Mesocricetus auratus Tpp1 – Tripeptidyl-peptidase 1

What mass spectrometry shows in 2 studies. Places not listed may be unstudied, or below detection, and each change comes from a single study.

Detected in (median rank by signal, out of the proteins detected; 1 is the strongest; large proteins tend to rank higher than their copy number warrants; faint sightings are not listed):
  inferior colliculus | no. 1400 of 5000 (1 study)
  BHK-21 cells | no. 1900 of 7000 (1 study)

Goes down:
  4 °C cold exposure vs 37 °C [hamster BHK-21 fibroblast cells]: 1.8-fold (n=4)